== DBR4 (Double-stranded RNA-binding protein 4), Arabidopsis thaliana ==

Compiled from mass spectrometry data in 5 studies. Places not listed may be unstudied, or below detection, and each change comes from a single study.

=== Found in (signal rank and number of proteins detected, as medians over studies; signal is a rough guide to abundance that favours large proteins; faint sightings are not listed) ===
seedling [no. 3300 of 6100 (1 study)]
cell suspension culture [no. 3000 of 4800 (1 study)]
whole plant [no. 5600 of 10000 (1 study)]

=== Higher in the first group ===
nitrogen starvation vs control with nitrogen, in atg5 knockout — Arabidopsis thaliana plants — 1.5x (n=4)
nitrogen starvation vs control with nitrogen, in atg8 nine-gene mutant — Arabidopsis thaliana plants — 1.6x (n=4)

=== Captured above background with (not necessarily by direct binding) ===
ACINUSΔRSB-TurboID vs TurboID-YFP control — streptavidin pull-downs from 10-day-old Arabidopsis thaliana seedlings — quantified only in ACINUS ΔRSB-TurboID (n=3)